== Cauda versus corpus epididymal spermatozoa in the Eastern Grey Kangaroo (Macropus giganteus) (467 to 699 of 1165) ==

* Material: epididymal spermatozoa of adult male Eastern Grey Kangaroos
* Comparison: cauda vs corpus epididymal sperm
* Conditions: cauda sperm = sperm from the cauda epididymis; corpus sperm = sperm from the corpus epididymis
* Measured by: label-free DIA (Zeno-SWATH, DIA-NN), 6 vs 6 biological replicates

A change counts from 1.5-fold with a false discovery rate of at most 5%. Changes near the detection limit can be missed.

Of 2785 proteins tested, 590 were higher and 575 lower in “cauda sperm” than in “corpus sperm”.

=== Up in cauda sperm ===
* DNAH2 Dynein axonemal heavy chain 2 from Phascolarctos cinereus; 1.9-fold
* ANK1 Ankyrin-1 from Phascolarctos cinereus; 1.9-fold
* NME8 Thioredoxin domain-containing protein 3 isoform X1 from Phascolarctos cinereus; 1.9-fold
* PPP3CC Serine/threonine-protein phosphatase from Phascolarctos cinereus; 1.9-fold
* PGK1 Phosphoglycerate kinase from Vombatus ursinus; 1.9-fold
* SCIN Macrophage-capping protein from Phascolarctos cinereus; 1.9-fold
* CFAP91 Cilia- and flagella-associated protein 91 from Vombatus ursinus; 1.9-fold
* DNAH17 Dynein axonemal heavy chain 17 from Phascolarctos cinereus; 1.9-fold
* OGDHL 2-oxoglutarate dehydrogenase-like, mitochondrial from Vombatus ursinus; 1.9-fold
* PM20D1 N-fatty-acyl-amino acid synthase/hydrolase PM20D1 from Phascolarctos cinereus; 1.9-fold
* OGDH 2-oxoglutarate dehydrogenase complex component E1 from Vombatus ursinus; 1.9-fold
* RSPH3 Radial spoke head protein 3 homolog isoform X1 from Phascolarctos cinereus; 1.9-fold
* DNAH2 Dynein axonemal heavy chain 2 from Vombatus ursinus; 1.9-fold
* UPK1B Tetraspanin from Vombatus ursinus; 1.9-fold
* LOC110193599 Cilia- and flagella-associated protein 157 from Phascolarctos cinereus; 1.9-fold
* LRRC23 Leucine-rich repeat-containing protein 23 from Phascolarctos cinereus; 1.9-fold
* POR NADPH--cytochrome P450 reductase from Vombatus ursinus; 1.9-fold
* ATP1B3 Sodium/potassium-transporting ATPase subunit beta from Vombatus ursinus; 1.9-fold
* HMGB4 High mobility group protein B4 from Phascolarctos cinereus; 1.9-fold
* GLRX5 Glutaredoxin-related protein 5, mitochondrial from Vombatus ursinus; 1.9-fold
* THNSL1 Threonine synthase-like 1 isoform X2 from Phascolarctos cinereus; 1.9-fold
* HADHA Trifunctional enzyme subunit alpha, mitochondrial from Phascolarctos cinereus; 1.9-fold
* ABCC11 ATP binding cassette subfamily C member 11 from Vombatus ursinus; 1.9-fold
* DNAH5 Dynein heavy chain 5, axonemal isoform X1 from Phascolarctos cinereus; 1.9-fold
* LRRC74A Leucine-rich repeat-containing protein 74A isoform X1 from Phascolarctos cinereus; 1.9-fold
* QRICH2 Glutamine-rich protein 2 from Phascolarctos cinereus; 1.9-fold
* CFAP70 Cilia and flagella associated protein 70 from Vombatus ursinus; 1.9-fold
* RANBP17 RAN binding protein 17 from Vombatus ursinus; 1.9-fold
* LOC110221072 NADH-cytochrome b5 reductase from Phascolarctos cinereus; 1.9-fold
* NME5 Nucleoside diphosphate kinase homolog 5 from Vombatus ursinus; 1.9-fold
* CFAP58 Cilia- and flagella-associated protein 58 isoform X1 from Phascolarctos cinereus; 1.9-fold
* ADSL Adenylosuccinate lyase from Vombatus ursinus; 1.9-fold
* CFAP69 Cilia- and flagella-associated protein 69 isoform X1 from Phascolarctos cinereus; 1.9-fold
* DNAH8 Dynein axonemal heavy chain 8 from Vombatus ursinus; 1.9-fold
* CSNK1A1 Casein kinase I isoform alpha from Phascolarctos cinereus; 1.9-fold
* HADHB Trifunctional enzyme subunit beta, mitochondrial from Phascolarctos cinereus; 1.9-fold
* WDR78 Dynein axonemal intermediate chain 4 from Phascolarctos cinereus; 1.9-fold
* A0A4X2LHH1 Carnitine O-palmitoyltransferase 2, mitochondrial from Vombatus ursinus; 1.9-fold
* PFN3 Profilin from Phascolarctos cinereus; 1.9-fold
* LRPAP1 Alpha-2-macroglobulin receptor-associated protein from Phascolarctos cinereus; 1.9-fold
* COQ6 Ubiquinone biosynthesis monooxygenase COQ6, mitochondrial from Phascolarctos cinereus; 1.9-fold
* PRKAR2A cAMP-dependent protein kinase type II-alpha regulatory subunit from Phascolarctos cinereus; 1.9-fold
* LRRC18 Leucine-rich repeat-containing protein 18 from Vombatus ursinus; 1.9-fold
* CS Citrate synthase from Vombatus ursinus; 1.9-fold
* KIF9 Kinesin-like protein from Phascolarctos cinereus; 1.9-fold
* SLC25A3 Solute carrier family 25 member 3 from Vombatus ursinus; 1.9-fold
* IMPA1 Inositol-1-monophosphatase from Phascolarctos cinereus; 1.9-fold
* LOC114025710 NADH dehydrogenase [ubiquinone] 1 alpha subcomplex subunit 10, mitochondrial from Vombatus ursinus; 1.9-fold
* DNAI2 Dynein axonemal intermediate chain 2 from Phascolarctos cinereus; 1.9-fold
* PHB2 Prohibitin from Phascolarctos cinereus; 1.9-fold
* TMEM120A Transmembrane protein 120A from Phascolarctos cinereus; 1.9-fold
* DNAH7 Dynein axonemal heavy chain 7 from Phascolarctos cinereus; 1.9-fold
* SPMIP5 Sperm-associated microtubule inner protein 5 domain-containing protein from Vombatus ursinus; 1.9-fold
* PGAM2 Phosphoglycerate mutase from Vombatus ursinus; 1.9-fold
* ADGB Androglobin isoform X1 from Phascolarctos cinereus; 1.9-fold
* SLC25A51 Solute carrier family 25 member 51 from Phascolarctos cinereus; 1.9-fold
* GAS8 Dynein regulatory complex subunit 4 from Phascolarctos cinereus; 1.9-fold
* IARS2 Isoleucine--tRNA ligase, mitochondrial from Phascolarctos cinereus; 1.9-fold
* ACYP2 Acylphosphatase from Vombatus ursinus; 1.8-fold
* TCTE1 LOW QUALITY PROTEIN: T-complex-associated testis-expressed protein 1 from Phascolarctos cinereus; 1.8-fold
* ACADM Medium-chain specific acyl-CoA dehydrogenase, mitochondrial from Vombatus ursinus; 1.8-fold
* MDH2 Malate dehydrogenase from Phascolarctos cinereus; 1.8-fold
* ENKUR Enkurin isoform X2 from Phascolarctos cinereus; 1.8-fold
* HYDIN LOW QUALITY PROTEIN: hydrocephalus-inducing protein homolog from Phascolarctos cinereus; 1.8-fold
* AK9 Adenylate kinase 9 isoform X1 from Phascolarctos cinereus; 1.8-fold
* CCDC114 Coiled-coil domain-containing protein 114 from Phascolarctos cinereus; 1.8-fold
* DNAH1 Dynein axonemal heavy chain 1 from Vombatus ursinus; 1.8-fold
* HTRA2 Serine protease HTRA2, mitochondrial from Vombatus ursinus; 1.8-fold
* CFAP57 Cilia- and flagella-associated protein 57 from Vombatus ursinus; 1.8-fold
* CCDC81 Coiled-coil domain containing 81 from Vombatus ursinus; 1.8-fold
* LOC110220559 Uncharacterized protein LOC110220559 from Phascolarctos cinereus; 1.8-fold
* LOC114047089 NADH dehydrogenase [ubiquinone] 1 alpha subcomplex subunit 8 from Vombatus ursinus; 1.8-fold
* CFAP97D1 CFAP97 domain containing 1 from Vombatus ursinus; 1.8-fold
* CIMIP1 Ciliary microtubule inner protein 1 from Vombatus ursinus; 1.8-fold
* DNAL4 Dynein light chain from Vombatus ursinus; 1.8-fold
* HK1 hexokinase from Vombatus ursinus; 1.8-fold
* DNAH12 Dynein axonemal heavy chain 12 from Phascolarctos cinereus; 1.8-fold
* DYNLL1 Dynein light chain from Vombatus ursinus; 1.8-fold
* ESD S-formylglutathione hydrolase from Phascolarctos cinereus; 1.8-fold
* CCDC96 Coiled-coil domain-containing protein 96 from Phascolarctos cinereus; 1.8-fold
* NSUN3 NOP2/Sun RNA methyltransferase 3 from Vombatus ursinus; 1.8-fold
* LOC110203115 Sodium/potassium-transporting ATPase subunit alpha from Phascolarctos cinereus; 1.8-fold
* SLC25A1 Tricarboxylate transport protein, mitochondrial from Vombatus ursinus; 1.8-fold
* CCDC173 Coiled-coil domain-containing protein 173 from Phascolarctos cinereus; 1.8-fold
* SLC25A18 Mitochondrial glutamate carrier 2 from Phascolarctos cinereus; 1.8-fold
* NME2 Nucleoside diphosphate kinase from Vombatus ursinus; 1.8-fold
* CFAP100 Cilia- and flagella-associated protein 100 from Phascolarctos cinereus; 1.8-fold
* LOC110211222 isopentenyl-diphosphate Delta-isomerase from Phascolarctos cinereus; 1.8-fold
* DLAT Acetyltransferase component of pyruvate dehydrogenase complex from Phascolarctos cinereus; 1.8-fold
* ZMYND12 Zinc finger MYND domain-containing protein 12 isoform X2 from Phascolarctos cinereus; 1.8-fold
* CFAP44 Cilia- and flagella-associated protein 44 from Vombatus ursinus; 1.8-fold
* C2CD6 Amyotrophic lateral sclerosis 2 chromosomal region candidate gene 11 protein isoform X1 from Phascolarctos cinereus; 1.8-fold
* TEKT3 Tektin from Phascolarctos cinereus; 1.8-fold
* ATP5C1 ATP synthase subunit gamma from Phascolarctos cinereus; 1.8-fold
* FAM166A Protein FAM166A isoform X2 from Phascolarctos cinereus; 1.8-fold
* OXCT1 Succinyl-CoA:3-ketoacid-coenzyme A transferase from Phascolarctos cinereus; 1.8-fold
* CHDH Choline dehydrogenase from Vombatus ursinus; 1.8-fold
* PC Pyruvate carboxylase from Phascolarctos cinereus; 1.8-fold
* KLHL13 Kelch-like protein 13 isoform X1 from Phascolarctos cinereus; 1.8-fold
* PDK3 Protein-serine/threonine kinase from Vombatus ursinus; 1.8-fold
* CCDC180 Coiled-coil domain-containing protein 180 isoform X1 from Phascolarctos cinereus; 1.8-fold
* GPCPD1 Glycerophosphocholine phosphodiesterase GPCPD1 from Phascolarctos cinereus; 1.8-fold
* ISCA1 Iron-sulfur cluster assembly 1 homolog, mitochondrial from Vombatus ursinus; 1.8-fold
* PPIL6 Probable inactive peptidyl-prolyl cis-trans isomerase-like 6 from Vombatus ursinus; 1.8-fold
* MAOB Amine oxidase from Vombatus ursinus; 1.8-fold
* DLST Dihydrolipoyllysine-residue succinyltransferase component of 2-oxoglutarate dehydrogenase complex, mitochondrial from Vombatus ursinus; 1.8-fold
* CFAP61 Cilia- and flagella-associated protein 61 isoform X2 from Phascolarctos cinereus; 1.8-fold
* CHAD Chondroadherin from Phascolarctos cinereus; 1.8-fold
* ODF3 Outer dense fiber protein 3 from Phascolarctos cinereus; 1.8-fold
* SEPT12 Septin-12 isoform X1 from Phascolarctos cinereus; 1.8-fold
* SLC26A8 LOW QUALITY PROTEIN: testis anion transporter 1 from Phascolarctos cinereus; 1.8-fold
* A0A4X2L448 Uncharacterized protein from Vombatus ursinus; 1.8-fold
* BDH1 D-beta-hydroxybutyrate dehydrogenase, mitochondrial from Vombatus ursinus; 1.8-fold
* LOC114039109 Mitochondrial adenyl nucleotide antiporter SLC25A24 from Vombatus ursinus; 1.8-fold
* SPEF2 Sperm flagellar protein 2 isoform X1 from Phascolarctos cinereus; 1.8-fold
* TUBB6 Tubulin beta chain from Phascolarctos cinereus; 1.8-fold
* MORN5 MORN repeat-containing protein 5 from Phascolarctos cinereus; 1.8-fold

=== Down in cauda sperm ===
* POGLUT1 Protein O-glucosyltransferase 1 isoform X1 from Phascolarctos cinereus; 1.9-fold
* LOC110198382 Cytochrome c oxidase assembly factor 3 from Phascolarctos cinereus; 1.9-fold
* WFS1 Wolframin from Vombatus ursinus; 1.9-fold
* SPTAN1 Spectrin alpha chain, non-erythrocytic 1 from Phascolarctos cinereus; 1.9-fold
* TTC38 Tetratricopeptide repeat protein 38 from Phascolarctos cinereus; 1.9-fold
* RRAGB Ras-related GTP-binding protein from Vombatus ursinus; 1.9-fold
* AGPAT1 1-acyl-sn-glycerol-3-phosphate acyltransferase from Vombatus ursinus; 1.9-fold
* LOC110213729 Pentraxin fusion protein-like from Phascolarctos cinereus; 1.9-fold
* ANXA7 Annexin from Vombatus ursinus; 1.9-fold
* AMT Aminomethyltransferase from Vombatus ursinus; 1.9-fold
* GCN1 GCN1 activator of EIF2AK4 from Vombatus ursinus; 1.9-fold
* EPB41L2 Band 4.1-like protein 2 isoform X11 from Phascolarctos cinereus; 1.9-fold
* PLS1 Plastin-1 from Phascolarctos cinereus; 1.9-fold
* POFUT2 GDP-fucose protein O-fucosyltransferase 2 from Phascolarctos cinereus; 1.9-fold
* SCYL1 N-terminal kinase-like protein from Vombatus ursinus; 1.8-fold
* GNA13 G protein subunit alpha 13 from Vombatus ursinus; 1.8-fold
* LOC110198459 Alpha-N-acetylglucosaminidase from Phascolarctos cinereus; 1.8-fold
* RPS28 Small ribosomal subunit protein eS28 from Phascolarctos cinereus; 1.8-fold
* MAPRE1 Microtubule-associated protein RP/EB family member 1 from Vombatus ursinus; 1.8-fold
* FKBP4 peptidylprolyl isomerase from Vombatus ursinus; 1.8-fold
* G6PD Glucose-6-phosphate 1-dehydrogenase from Phascolarctos cinereus; 1.8-fold
* RPL6 Large ribosomal subunit protein eL6 from Vombatus ursinus; 1.8-fold
* LAS1L Ribosomal biogenesis protein LAS1L isoform X1 from Phascolarctos cinereus; 1.8-fold
* EIF3I Eukaryotic translation initiation factor 3 subunit I from Phascolarctos cinereus; 1.8-fold
* TSG101 Tumor susceptibility 101 from Vombatus ursinus; 1.8-fold
* EIF2S3 protein-synthesizing GTPase from Phascolarctos cinereus; 1.8-fold
* GDA Guanine deaminase from Vombatus ursinus; 1.8-fold
* IMPA2 Inositol-1-monophosphatase from Phascolarctos cinereus; 1.8-fold
* RPL15 Ribosomal protein L15 from Phascolarctos cinereus; 1.8-fold
* GNB4 G protein subunit beta 4 from Vombatus ursinus; 1.8-fold
* SLC46A2 Solute carrier family 46 member 2 from Vombatus ursinus; 1.8-fold
* HSD17B11 Estradiol 17-beta-dehydrogenase 11 from Phascolarctos cinereus; 1.8-fold
* RPS3 Small ribosomal subunit protein uS3 from Phascolarctos cinereus; 1.8-fold
* CD81 Tetraspanin from Vombatus ursinus; 1.8-fold
* VAT1 Synaptic vesicle membrane protein VAT-1 homolog from Vombatus ursinus; 1.8-fold
* DNAJC13 DnaJ homolog subfamily C member 13 isoform X2 from Phascolarctos cinereus; 1.8-fold
* IDO1 Indoleamine 2,3-dioxygenase 1 from Phascolarctos cinereus; 1.8-fold
* CMAS N-acylneuraminate cytidylyltransferase from Vombatus ursinus; 1.8-fold
* COG1 Conserved oligomeric Golgi complex subunit 1 from Phascolarctos cinereus; 1.8-fold
* ASNA1 Guided entry of tail-anchored proteins factor 3, ATPase from Vombatus ursinus; 1.8-fold
* RPS7 40S ribosomal protein S7 from Vombatus ursinus; 1.8-fold
* GANAB Neutral alpha-glucosidase AB from Vombatus ursinus; 1.8-fold
* LOC110203193 LOW QUALITY PROTEIN: UPF0764 protein C16orf89 homolog from Phascolarctos cinereus; 1.8-fold
* PAM Peptidyl-glycine alpha-amidating monooxygenase isoform X1 from Phascolarctos cinereus; 1.8-fold
* GALNT7 Polypeptide N-acetylgalactosaminyltransferase from Phascolarctos cinereus; 1.8-fold
* DRG2 Developmentally regulated GTP binding protein 2 from Vombatus ursinus; 1.8-fold
* HGSNAT Heparan-alpha-glucosaminide N-acetyltransferase from Phascolarctos cinereus; 1.8-fold
* LMF2 Lipase maturation factor from Vombatus ursinus; 1.8-fold
* API5 Apoptosis inhibitor 5 from Vombatus ursinus; 1.8-fold
* CDK5 Cyclin-dependent kinase 5 from Vombatus ursinus; 1.8-fold
* RPS26 40S ribosomal protein S26 from Phascolarctos cinereus; 1.8-fold
* HARS Histidine--tRNA ligase, cytoplasmic from Phascolarctos cinereus; 1.8-fold
* DDX3X RNA helicase from Phascolarctos cinereus; 1.8-fold
* NONO Non-POU domain-containing octamer-binding protein from Vombatus ursinus; 1.8-fold
* CAP1 Adenylyl cyclase-associated protein from Vombatus ursinus; 1.8-fold
* TARS threonine--tRNA ligase from Phascolarctos cinereus; 1.8-fold
* RPL11 Large ribosomal subunit protein uL5 from Vombatus ursinus; 1.8-fold
* HEBP2 Heme-binding protein 2 from Vombatus ursinus; 1.8-fold
* COPG1 Coatomer subunit gamma from Vombatus ursinus; 1.8-fold
* MYH10 Myosin-10 from Vombatus ursinus; 1.8-fold
* PUDP Pseudouridine-5'-phosphatase from Vombatus ursinus; 1.8-fold
* COPA Coatomer subunit alpha from Phascolarctos cinereus; 1.8-fold
* MAPK9 Stress-activated protein kinase JNK from Vombatus ursinus; 1.8-fold
* RAB1B small monomeric GTPase from Vombatus ursinus; 1.8-fold
* ACSL1 Long-chain-fatty-acid--CoA ligase from Vombatus ursinus; 1.8-fold
* RPLP0 60S acidic ribosomal protein P0 from Phascolarctos cinereus; 1.8-fold
* CHMP2A Charged multivesicular body protein 2A from Vombatus ursinus; 1.8-fold
* EIF3A Eukaryotic translation initiation factor 3 subunit A from Vombatus ursinus; 1.8-fold
* ARFGEF2 ARF guanine nucleotide exchange factor 2 from Vombatus ursinus; 1.8-fold
* ANXA9 Annexin from Phascolarctos cinereus; 1.8-fold
* FLOT1 Flotillin from Vombatus ursinus; 1.8-fold
* RPL35 Large ribosomal subunit protein uL29 from Phascolarctos cinereus; 1.8-fold
* NUDT21 Cleavage and polyadenylation specificity factor subunit 5 from Phascolarctos cinereus; 1.8-fold
* PURA Purine rich element binding protein A from Vombatus ursinus; 1.8-fold
* RPS11 Small ribosomal subunit protein uS17 from Phascolarctos cinereus; 1.8-fold
* A0A4X2L1B2 Large ribosomal subunit protein P2 from Vombatus ursinus; 1.8-fold
* PDXDC1 Pyridoxal-dependent decarboxylase domain-containing protein 1 from Phascolarctos cinereus; 1.8-fold
* SUOX Sulfite oxidase, mitochondrial from Phascolarctos cinereus; 1.8-fold
* SSR4 Translocon-associated protein subunit delta from Phascolarctos cinereus; 1.8-fold
* LMNB1 Lamin-B1 from Vombatus ursinus; 1.8-fold
* CLTC Clathrin heavy chain from Vombatus ursinus; 1.8-fold
* RPL7 Large ribosomal subunit protein uL30 from Phascolarctos cinereus; 1.8-fold
* ACACA Acetyl-CoA carboxylase 1 from Vombatus ursinus; 1.7-fold
* SH3BGRL SH3 domain-binding glutamic acid-rich-like protein from Vombatus ursinus; 1.7-fold
* IST1 IST1 homolog from Vombatus ursinus; 1.7-fold
* DNAJC5 DnaJ homolog subfamily C member 5 from Vombatus ursinus; 1.7-fold
* DDX5 Probable ATP-dependent RNA helicase DDX5 from Phascolarctos cinereus; 1.7-fold
* STK24 Serine/threonine-protein kinase 24 from Vombatus ursinus; 1.7-fold
* OSBP Oxysterol-binding protein from Phascolarctos cinereus; 1.7-fold
* ASL Argininosuccinate lyase from Vombatus ursinus; 1.7-fold
* VIM Vimentin from Phascolarctos cinereus; 1.7-fold
* RPS15 40S ribosomal protein S15 from Phascolarctos cinereus; 1.7-fold
* MTHFD1L Monofunctional C1-tetrahydrofolate synthase, mitochondrial from Phascolarctos cinereus; 1.7-fold
* EIF2S2 Eukaryotic translation initiation factor 2 subunit 2 from Vombatus ursinus; 1.7-fold
* CDC37 Hsp90 co-chaperone Cdc37 from Vombatus ursinus; 1.7-fold
* RPL19 Ribosomal protein L19 from Vombatus ursinus; 1.7-fold
* NACA Nascent polypeptide-associated complex subunit alpha from Phascolarctos cinereus; 1.7-fold
* MAPK3 Mitogen-activated protein kinase from Vombatus ursinus; 1.7-fold
* RPL7A 60S ribosomal protein L7a from Phascolarctos cinereus; 1.7-fold
* SEC11A Signal peptidase complex catalytic subunit SEC11 from Vombatus ursinus; 1.7-fold
* GMDS GDP-mannose 4,6 dehydratase from Vombatus ursinus; 1.7-fold
* GDPD1 Glycerophosphodiester phosphodiesterase domain containing 1 from Vombatus ursinus; 1.7-fold
* RPS9 Small ribosomal subunit protein uS4 from Phascolarctos cinereus; 1.7-fold
* RPL5 Large ribosomal subunit protein uL18 from Phascolarctos cinereus; 1.7-fold
* SEC24C SEC24 homolog C, COPII coat complex component from Vombatus ursinus; 1.7-fold
* COPB2 Coatomer subunit beta' from Vombatus ursinus; 1.7-fold
* HNRNPUL1 Heteroous nuclear ribonucleoprotein U like 1 from Vombatus ursinus; 1.7-fold
* TM9SF3 Transmembrane 9 superfamily member from Vombatus ursinus; 1.7-fold
* DYNC1H1 Cytoplasmic dynein 1 heavy chain 1 from Vombatus ursinus; 1.7-fold
* SRSF1 Serine/arginine-rich splicing factor 1 from Vombatus ursinus; 1.7-fold
* TOP1 DNA topoisomerase I from Phascolarctos cinereus; 1.7-fold
* SRP54 Signal recognition particle 54 kDa protein from Vombatus ursinus; 1.7-fold
* RCN3 Reticulocalbin-3 from Phascolarctos cinereus; 1.7-fold
* MYH14 Myosin-14 from Phascolarctos cinereus; 1.7-fold
* GNAI2 Guanine nucleotide-binding protein G(i) subunit alpha-2 from Vombatus ursinus; 1.7-fold
* EIF5 Eukaryotic translation initiation factor 5 from Vombatus ursinus; 1.7-fold